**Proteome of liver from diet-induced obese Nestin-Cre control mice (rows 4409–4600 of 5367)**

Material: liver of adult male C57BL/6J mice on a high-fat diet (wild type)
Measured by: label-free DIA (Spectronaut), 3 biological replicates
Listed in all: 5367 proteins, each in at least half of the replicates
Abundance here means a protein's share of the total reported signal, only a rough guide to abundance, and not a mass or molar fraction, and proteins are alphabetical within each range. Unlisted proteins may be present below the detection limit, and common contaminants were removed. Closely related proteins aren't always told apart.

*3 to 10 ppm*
Aamdc
Abhd17b
Adcy5
Adprs
Afm
Ahsa2
Akap8
Amot
Amy2a5
Angel2
Ankib1
Anp32e
Ap4b1
Arhgap25
Arhgap35
Arhgef5
Arl5a
Arl6
Armc10
Arrb1
Arsk
Asns
Atp9a
Atxn1
Bcl2l1
Bltp1
Bltp2
Bscl2
Bzw2
C9
Cc2d1a
Cc2d1b
Ccm2
Cd9
Cdkn2aip
Cebpz
Chchd4
Chgb
Chmp6
Clasp1
Clip2
Cnot2
Cnot9
Cntfr
Cobl
Crbn
Ctdp1
Cyp3a11
Cyp4f39
Dhx58
Dock8
Dpy19l1
Dus3l
Dyrk1a
Dysf
Egln1
Ehbp1l1
Esam
Evl
Exoc8
Extl3
Fam120b
Fdx2
Garem1
Gca
Ghr
Gpkow
Gprin3
Grk2
Gtf2f1
Habp2
Heca
Herc1
Herpud1
Hip1r
Homer2
Ifi44l
Il6st
Ino80
Ipo11
Itfg1
Itga2b
Itgb2
Jpt1
Kalrn
Kifap3
Kptn
Lamc1
Lamtor3
Larp4
Lmtk2
Maged2
Map1b
Map2k4
Map3k20
Mars2
Mcm7
Megf8
MGI:1916405
Miga1
Minpp1
Mroh1
Msto1
Mtcl3
Mtfr1
Mtr
Mxra7
Myo1f
Myo7a
Naa35
Ncam2
Nek9
Neo1
Nfic
Nudt13
Nudt16l1
Nxf1
Osbpl3
Oxr1
Papss1
Parp4
Pcif1
Pcm1
Phldb2
Pik3cb
Plpp3
Polr2h
Ppil3
Prcp
Prkaca
Prmt7
Prmt9
Prpf31
Psd3
Ptpn3
Pxdn
Ralgps2
Rap1b
Reps1
Rftn1
Rnf31
Rufy1
Sae1
Sap130
Serinc3
Sh3bp2
Sh3gl1
Shank2
Shank3
Slc44a2
Slk
Smarca4
Snx24
Sort1
Sp1
Sp100
Spast
Ssh1
Stag2
Stk24
Stx5
Synj1
Tax1bp1
Tbl1x
Tcof1
Tecpr1
Tgoln1
Tmsb10
Tnc
Tnfaip8
Tp53bp2
Tprg1l
Trappc3
Trrap
Tsc2
Ubqln2
Ubr5
Uckl1
Vps26c
Vps35l
Vps39
Vwf
Washc1
Wdtc1
Wipf3
Zc3h11a
Zfand6
Zfp91
Zhx2
Znf330
Znf598
Znrf1